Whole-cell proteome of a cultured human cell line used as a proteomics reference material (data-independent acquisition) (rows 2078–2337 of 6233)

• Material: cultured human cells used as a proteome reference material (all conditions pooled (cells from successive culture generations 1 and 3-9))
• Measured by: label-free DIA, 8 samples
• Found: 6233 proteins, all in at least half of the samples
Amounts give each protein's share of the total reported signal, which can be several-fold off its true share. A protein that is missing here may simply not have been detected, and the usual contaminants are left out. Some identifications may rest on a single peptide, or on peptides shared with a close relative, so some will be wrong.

Symbol	Protein id	Protein name	Abundance (ppm)	Detected in
DRG2	P55039	Developmentally-regulated GTP-binding protein 2	67	8/8
AIFM2	Q9BRQ8	Ferroptosis suppressor protein 1	67	8/8
STUB1	Q9UNE7	E3 ubiquitin-protein ligase CHIP	67	8/8
PPME1	Q9Y570	Protein phosphatase methylesterase 1	67	8/8
BAK1	Q16611	Bcl-2 homologous antagonist/killer	67	8/8
UBE2A	P49459	Ubiquitin-conjugating enzyme E2 A	67	8/8
LANCL1	O43813	Glutathione S-transferase LANCL1	67	8/8
PRRC2A	P48634	Protein PRRC2A	67	8/8
XRCC1	P18887	DNA repair protein XRCC1	67	8/8
DNPEP	Q9ULA0	Aspartyl aminopeptidase	67	8/8
URM1	Q9BTM9	Ubiquitin-related modifier 1	67	8/8
SLC67A1	Q96BI1	Solute carrier family 67 member A1	67	8/8
PAPSS1	O43252	Bifunctional 3'-phosphoadenosine 5'-phosphosulfate synthase 1	67	8/8
TDP2	O95551	Tyrosyl-DNA phosphodiesterase 2	66	8/8
CLPTM1	O96005	Putative lipid scramblase CLPTM1	66	8/8
SCAMP4	Q969E2	Secretory carrier-associated membrane protein 4	66	8/8
H1-1	Q02539	Histone H1.1	66	8/8
SCAMP2	O15127	Secretory carrier-associated membrane protein 2	66	8/8
RRAS	P10301	Ras-related protein R-Ras	66	8/8
ACOX1	Q15067	Peroxisomal acyl-coenzyme A oxidase 1	66	8/8
PLPBP	O94903	Pyridoxal phosphate homeostasis protein	66	8/8
ERGIC3	Q9Y282	Endoplasmic reticulum-Golgi intermediate compartment protein 3	66	8/8
STAG2	Q8N3U4	Cohesin subunit SA-2	66	8/8
CST3	P01034	Cystatin-C	66	8/8
TOR4A	Q9NXH8	Torsin-4A	66	7/8
URI1	O94763	Unconventional prefoldin RPB5 interactor 1	66	8/8
SLC35F6	Q8N357	Solute carrier family 35 member F6	66	8/8
WDR5	P61964	WD repeat-containing protein 5	66	8/8
TMX3	Q96JJ7	Protein disulfide-isomerase TMX3	66	8/8
SART1	O43290	U4/U6.U5 tri-snRNP-associated protein 1	66	8/8
MRPS34	P82930	Small ribosomal subunit protein mS34	66	8/8
GOLPH3L	Q9H4A5	Golgi phosphoprotein 3-like	66	8/8
DLG1	Q12959	Disks large homolog 1	66	8/8
GAPVD1	Q14C86	GTPase-activating protein and VPS9 domain-containing protein 1	66	8/8
CASP3	P42574	Caspase-3	66	8/8
IWS1	Q96ST2	Protein IWS1 homolog	66	8/8
PHF5A	Q7RTV0	PHD finger-like domain-containing protein 5A	66	8/8
CRKL	P46109	Crk-like protein	66	8/8
PBK	Q96KB5	Lymphokine-activated killer T-cell-originated protein kinase	65	8/8
CALB2	P22676	Calretinin	65	8/8
SEPTIN10	Q9P0V9	Septin-10	65	8/8
POLR1G	O15446	DNA-directed RNA polymerase I subunit RPA34	65	8/8
DNAJC13	O75165	DnaJ homolog subfamily C member 13	65	8/8
ATRX	P46100	Transcriptional regulator ATRX	65	8/8
CLPX	O76031	ATP-dependent clpX-like chaperone, mitochondrial	65	8/8
DNAAF5	Q86Y56	Dynein axonemal assembly factor 5	65	8/8
AKT1S1	Q96B36	Proline-rich AKT1 substrate 1	65	8/8
UQCC5	Q8WVI0	Ubiquinol-cytochrome c reductase complex assembly factor 5	65	8/8
TMEM192	Q8IY95	Transmembrane protein 192	65	8/8
TSG101	Q99816	Tumor susceptibility gene 101 protein	65	8/8
SAP18	O00422	Histone deacetylase complex subunit SAP18	65	8/8
CAB39	Q9Y376	Calcium-binding protein 39	65	8/8
PRKAG1	P54619	5'-AMP-activated protein kinase subunit gamma-1	65	8/8
SLC27A4	Q6P1M0	Long-chain fatty acid transport protein 4	65	8/8
NUCKS1	Q9H1E3	Nuclear ubiquitous casein and cyclin-dependent kinase substrate 1	65	8/8
TACC2	O95359	Transforming acidic coiled-coil-containing protein 2	65	8/8
HGH1	Q9BTY7	Protein HGH1 homolog	65	8/8
ERG28	Q9UKR5	Ergosterol biosynthetic protein 28 homolog	65	8/8
LZIC	Q8WZA0	Protein LZIC	65	8/8
TMX2	Q9Y320	Thioredoxin-related transmembrane protein 2	65	8/8
NDUFS5	O43920	NADH dehydrogenase [ubiquinone] iron-sulfur protein 5	65	8/8
CSNK1A1	P48729	Casein kinase I isoform alpha	65	8/8
ABCC2	Q92887	ATP-binding cassette sub-family C member 2	64	8/8
ATP1B3	P54709	Sodium/potassium-transporting ATPase subunit beta-3	64	8/8
LCLAT1	Q6UWP7	Lysocardiolipin acyltransferase 1	64	8/8
TARBP1	Q13395	tRNA (guanosine(18)-2'-O)-methyltransferase TARBP1	64	8/8
THOC1	Q96FV9	THO complex subunit 1	64	8/8
UBE2R2	Q712K3	Ubiquitin-conjugating enzyme E2 R2	64	8/8
PTGES2	Q9H7Z7	Prostaglandin E synthase 2	64	8/8
CHERP	Q8IWX8	Calcium homeostasis endoplasmic reticulum protein	64	8/8
TOLLIP	Q9H0E2	Toll-interacting protein	64	8/8
METTL13	Q8N6R0	eEF1A lysine and N-terminal methyltransferase	64	8/8
GNB1	P62873	Guanine nucleotide-binding protein G(I)/G(S)/G(T) subunit beta-1	64	8/8
SCFD1	Q8WVM8	Sec1 family domain-containing protein 1	64	8/8
RSL24D1	Q9UHA3	Probable ribosome biogenesis protein RLP24	64	8/8
KLC2	Q9H0B6	Kinesin light chain 2	64	8/8
SAMHD1	Q9Y3Z3	Deoxynucleoside triphosphate triphosphohydrolase SAMHD1	64	8/8
ORMDL2	Q53FV1	ORM1-like protein 2	64	8/8
TBC1D15	Q8TC07	TBC1 domain family member 15	64	8/8
ATOX1	O00244	Copper transport protein ATOX1	64	8/8
HLA-F	P30511	HLA class I histocompatibility antigen, alpha chain F	64	8/8
NUDT1	P36639	Oxidized purine nucleoside triphosphate hydrolase	64	8/8
HIP1	O00291	Huntingtin-interacting protein 1	64	8/8
MRPL37	Q9BZE1	Large ribosomal subunit protein mL37	64	8/8
ABRACL	Q9P1F3	Costars family protein ABRACL	63	7/8
TNPO3	Q9Y5L0	Transportin-3	63	8/8
HS1BP3	Q53T59	HCLS1-binding protein 3	63	8/8
FMR1	Q06787	Fragile X messenger ribonucleoprotein 1	63	8/8
AGPAT1	Q99943	1-acyl-sn-glycerol-3-phosphate acyltransferase alpha	63	8/8
CDC73	Q6P1J9	Parafibromin	63	8/8
NUP88	Q99567	Nuclear pore complex protein Nup88	63	8/8
MRPL27	Q9P0M9	Large ribosomal subunit protein bL27m	63	8/8
MRPS15	P82914	Small ribosomal subunit protein uS15m	63	8/8
NDUFB1	O75438	NADH dehydrogenase [ubiquinone] 1 beta subcomplex subunit 1	63	8/8
CHMP5	Q9NZZ3	Charged multivesicular body protein 5	63	8/8
STK24	Q9Y6E0	Serine/threonine-protein kinase 24	63	8/8
MAGOH	P61326	Protein mago nashi homolog	63	8/8
GPRC5C	Q9NQ84	G-protein coupled receptor family C group 5 member C	63	8/8
AMPD2	Q01433	AMP deaminase 2	63	8/8
QDPR	P09417	Dihydropteridine reductase	63	8/8
UBQLN4	Q9NRR5	Ubiquilin-4	63	8/8
ATL3	Q6DD88	Atlastin-3	63	8/8
MYH14	Q7Z406	Myosin-14	63	8/8
SMS	P52788	Spermine synthase	63	8/8
CHMP6	Q96FZ7	Charged multivesicular body protein 6	63	8/8
OCRL	Q01968	Inositol polyphosphate 5-phosphatase OCRL	63	8/8
DNAJC7	Q99615	DnaJ homolog subfamily C member 7	63	8/8
SPPL2A	Q8TCT8	Signal peptide peptidase-like 2A	63	8/8
NDUFA3	O95167	NADH dehydrogenase [ubiquinone] 1 alpha subcomplex subunit 3	63	8/8
STX12	Q86Y82	Syntaxin-12	62	8/8
TMEM256	Q8N2U0	Transmembrane protein 256	62	8/8
CTNNBL1	Q8WYA6	Beta-catenin-like protein 1	62	8/8
RAB32	Q13637	Ras-related protein Rab-32	62	8/8
PIP4K2A	P48426	Phosphatidylinositol 5-phosphate 4-kinase type-2 alpha	62	8/8
POLR2C	P19387	DNA-directed RNA polymerase II subunit RPB3	62	8/8
ALDH5A1	P51649	Succinate-semialdehyde dehydrogenase, mitochondrial	62	8/8
ATG3	Q9NT62	Ubiquitin-like-conjugating enzyme ATG3	62	8/8
IDI1	Q13907	Isopentenyl-diphosphate Delta-isomerase 1	62	8/8
EIF2B4	Q9UI10	Translation initiation factor eIF2B subunit delta	62	8/8
TRIP13	Q15645	Pachytene checkpoint protein 2 homolog	62	8/8
AAAS	Q9NRG9	Aladin	62	8/8
CDK2	P24941	Cyclin-dependent kinase 2	62	8/8
NIPSNAP2	O75323	Protein NipSnap homolog 2	62	8/8
MRPL34	Q9BQ48	Large ribosomal subunit protein bL34m	62	8/8
STK4	Q13043	Serine/threonine-protein kinase 4	62	8/8
ZNF326	Q5BKZ1	DBIRD complex subunit ZNF326	62	8/8
TMEM165	Q9HC07	Putative divalent cation/proton antiporter TMEM165	62	8/8
UTP18	Q9Y5J1	U3 small nucleolar RNA-associated protein 18 homolog	62	8/8
PUM1	Q14671	Pumilio homolog 1	62	8/8
TBL2	Q9Y4P3	Transducin beta-like protein 2	62	8/8
EXOC4	Q96A65	Exocyst complex component 4	62	8/8
TMOD1	P28289	Tropomodulin-1	62	8/8
PNKP	Q96T60	Bifunctional polynucleotide phosphatase/kinase	61	8/8
THOP1	P52888	Thimet oligopeptidase	61	8/8
PFDN4	Q9NQP4	Prefoldin subunit 4	61	8/8
AIP	O00170	AH receptor-interacting protein	61	8/8
WDR3	Q9UNX4	WD repeat-containing protein 3	61	8/8
SACM1L	Q9NTJ5	Phosphatidylinositol-3-phosphatase SAC1	61	8/8
QKI	Q96PU8	KH domain-containing RNA-binding protein QKI	61	8/8
SMARCE1	Q969G3	SWI/SNF-related matrix-associated actin-dependent regulator of chromatin subfamily E member 1	61	8/8
SAR1B	Q9Y6B6	Small COPII coat GTPase SAR1B	61	8/8
NUP35	Q8NFH5	Nucleoporin NUP35	61	8/8
ABI1	Q8IZP0	Abl interactor 1	61	8/8
NOP14	P78316	Nucleolar protein 14	61	8/8
SMC4	Q9NTJ3	Structural maintenance of chromosomes protein 4	61	8/8
TMSB10	P63313	Thymosin beta-10	61	8/8
NUP155	O75694	Nuclear pore complex protein Nup155	61	8/8
CAVIN2	O95810	Caveolae-associated protein 2	61	8/8
COA1	Q9GZY4	Cytochrome c oxidase assembly factor 1 homolog	61	8/8
CRTAP	O75718	Cartilage-associated protein	61	8/8
CEBPZ	Q03701	CCAAT/enhancer-binding protein zeta	61	8/8
PDCD10	Q9BUL8	Programmed cell death protein 10	61	8/8
TMEM205	Q6UW68	Transmembrane protein 205	61	8/8
EIF4G3	O43432	Eukaryotic translation initiation factor 4 gamma 3	61	8/8
GPATCH4	Q5T3I0	G patch domain-containing protein 4	61	8/8
MRPL22	Q9NWU5	Large ribosomal subunit protein uL22m	61	8/8
ENY2	Q9NPA8	Transcription and mRNA export factor ENY2	61	8/8
GAK	O14976	Cyclin-G-associated kinase	61	8/8
VRK2	Q86Y07	Serine/threonine-protein kinase VRK2	61	8/8
GALNT12	Q8IXK2	Polypeptide N-acetylgalactosaminyltransferase 12	61	8/8
MECP2	P51608	Methyl-CpG-binding protein 2	61	8/8
FECH	P22830	Ferrochelatase, mitochondrial	61	8/8
GATAD2B	Q8WXI9	Transcriptional repressor p66-beta	61	8/8
ATP2C1	P98194	Calcium-transporting ATPase type 2C member 1	61	8/8
CFDP1	Q9UEE9	Craniofacial development protein 1	60	8/8
ILK	Q13418	Scaffold protein ILK	60	8/8
NBN	O60934	Nibrin	60	8/8
NUP62	P37198	Nuclear pore glycoprotein p62	60	8/8
SULT1A3/SULT1A4	P0DMM9	Sulfotransferase 1A3	60	8/8
PIP4K2C	Q8TBX8	Phosphatidylinositol 5-phosphate 4-kinase type-2 gamma	60	8/8
IRGQ	Q8WZA9	Immunity-related GTPase family Q protein	60	8/8
MRPS6	P82932	Small ribosomal subunit protein bS6m	60	8/8
PEX11B	O96011	Peroxisomal membrane protein 11B	60	8/8
HINT2	Q9BX68	Adenosine 5'-monophosphoramidase HINT2	60	8/8
PIPSL	A2A3N6	Putative PIP5K1A and PSMD4-like protein	60	8/8
SLC12A7	Q9Y666	Solute carrier family 12 member 7	60	8/8
INPPL1	O15357	Phosphatidylinositol 3,4,5-trisphosphate 5-phosphatase 2	60	8/8
PSMB9	P28065	Proteasome subunit beta type-9	60	8/8
EDC4	Q6P2E9	Enhancer of mRNA-decapping protein 4	60	8/8
LAMTOR5	O43504	Ragulator complex protein LAMTOR5	60	8/8
MRPS2	Q9Y399	Small ribosomal subunit protein uS2m	60	8/8
RIF1	Q5UIP0	Telomere-associated protein RIF1	60	8/8
RPA3	P35244	Replication protein A 14 kDa subunit	60	8/8
ATP6V1F	Q16864	V-type proton ATPase subunit F	60	8/8
YAP1	P46937	Transcriptional coactivator YAP1	60	8/8
COA7	Q96BR5	Cytochrome c oxidase assembly factor 7	60	8/8
MTX1	Q13505	Metaxin-1	60	8/8
POLDIP2	Q9Y2S7	Polymerase delta-interacting protein 2	60	8/8
TBCE	Q15813	Tubulin-specific chaperone E	60	8/8
SELENBP1	Q13228	Methanethiol oxidase	60	8/8
RTF1	Q92541	RNA polymerase-associated protein RTF1 homolog	59	8/8
POLD1	P28340	DNA polymerase delta catalytic subunit	59	8/8
FKBPL	Q9UIM3	FK506-binding protein-like	59	8/8
UBQLN2	Q9UHD9	Ubiquilin-2	59	8/8
DHODH	Q02127	Dihydroorotate dehydrogenase (quinone), mitochondrial	59	8/8
TSPAN6	O43657	Tetraspanin-6	59	8/8
ILVBL	A1L0T0	2-hydroxyacyl-CoA lyase 2	59	8/8
SEH1L	Q96EE3	Nucleoporin SEH1	59	8/8
CRNKL1	Q9BZJ0	Crooked neck-like protein 1	59	8/8
SRRM1	Q8IYB3	Serine/arginine repetitive matrix protein 1	59	8/8
YIPF6	Q96EC8	Protein YIPF6	59	8/8
NCAPH	Q15003	Condensin complex subunit 2	59	8/8
KDM1A	O60341	Lysine-specific histone demethylase 1A	59	8/8
PURB	Q96QR8	Transcriptional regulator protein Pur-beta	59	8/8
RBM17	Q96I25	Splicing factor 45	59	8/8
FAF1	Q9UNN5	FAS-associated factor 1	59	8/8
UBFD1	O14562	Ubiquitin domain-containing protein UBFD1	59	8/8
IMP3	Q9NV31	U3 small nucleolar ribonucleoprotein protein IMP3	59	8/8
NECTIN2	Q92692	Nectin-2	58	8/8
DAP	P51397	Death-associated protein 1	58	8/8
UAP1L1	Q3KQV9	UDP-N-acetylhexosamine pyrophosphorylase-like protein 1	58	8/8
LRRFIP1	Q32MZ4	Leucine-rich repeat flightless-interacting protein 1	58	8/8
CMC1	Q7Z7K0	COX assembly mitochondrial protein homolog	58	8/8
LRRC57	Q8N9N7	Leucine-rich repeat-containing protein 57	58	8/8
PWP2	Q15269	Periodic tryptophan protein 2 homolog	58	8/8
MYO18A	Q92614	Unconventional myosin-XVIIIa	58	8/8
TEX10	Q9NXF1	Testis-expressed protein 10	58	8/8
RBM25	P49756	RNA-binding protein 25	58	8/8
FIP1L1	Q6UN15	Pre-mRNA 3'-end-processing factor FIP1	58	8/8
PTPN23	Q9H3S7	Tyrosine-protein phosphatase non-receptor type 23	58	8/8
WDHD1	O75717	WD repeat and HMG-box DNA-binding protein 1	58	8/8
DAB2	P98082	Disabled homolog 2	58	8/8
UBE2G1	P62253	Ubiquitin-conjugating enzyme E2 G1	58	8/8
LSG1	Q9H089	Large subunit GTPase 1 homolog	58	8/8
RAE1	P78406	mRNA export factor RAE1	58	8/8
HACD2	Q6Y1H2	Very-long-chain (3R)-3-hydroxyacyl-CoA dehydratase 2	58	8/8
TASOR	Q9UK61	Protein TASOR	58	8/8
NRBP1	Q9UHY1	Nuclear receptor-binding protein	58	8/8
OSBPL8	Q9BZF1	Oxysterol-binding protein-related protein 8	58	8/8
BIN1	O00499	Myc box-dependent-interacting protein 1	58	8/8
MT-ND3	P03897	NADH-ubiquinone oxidoreductase chain 3	58	8/8
RAB5B	P61020	Ras-related protein Rab-5B	58	8/8
AP2S1	P53680	AP-2 complex subunit sigma	58	8/8
NMD3	Q96D46	60S ribosomal export protein NMD3	57	8/8
ARMCX3	Q9UH62	Armadillo repeat-containing X-linked protein 3	57	8/8
ARL1	P40616	ADP-ribosylation factor-like protein 1	57	8/8
OR10X1	Q8NGY0	Olfactory receptor 10X1	57	8/8
ANLN	Q9NQW6	Anillin	57	8/8
MRPL47	Q9HD33	Large ribosomal subunit protein uL29m	57	8/8
FAM98A	Q8NCA5	Protein FAM98A	57	8/8
EFNB1	P98172	Ephrin-B1	57	8/8
TSPAN8	P19075	Tetraspanin-8	57	8/8
DNM3	Q9UQ16	Dynamin-3	57	8/8
SDSL	Q96GA7	Serine dehydratase-like	57	8/8
GOLM1	Q8NBJ4	Golgi membrane protein 1	57	8/8
PSMB8	P28062	Proteasome subunit beta type-8	57	8/8
EIF2B2	P49770	Translation initiation factor eIF2B subunit beta	57	8/8
EMC8	O43402	ER membrane protein complex subunit 8	57	8/8
NOL11	Q9H8H0	Nucleolar protein 11	57	8/8
RAD50	Q92878	DNA repair protein RAD50	57	8/8
SRPK1	Q96SB4	SRSF protein kinase 1	57	8/8
NTMT1	Q9BV86	N-terminal Xaa-Pro-Lys N-methyltransferase 1	57	8/8
SHPRH	Q149N8	E3 ubiquitin-protein ligase SHPRH	57	8/8
FAM210A	Q96ND0	Protein FAM210A	57	8/8
OPA1	O60313	Dynamin-like GTPase OPA1, mitochondrial	57	8/8
DHX36	Q9H2U1	ATP-dependent DNA/RNA helicase DHX36	57	8/8
PALS2	Q9NZW5	Protein PALS2	57	8/8
APIP	Q96GX9	Methylthioribulose-1-phosphate dehydratase	57	8/8
WDR18	Q9BV38	WD repeat-containing protein 18	57	8/8
BYSL	Q13895	Bystin	57	8/8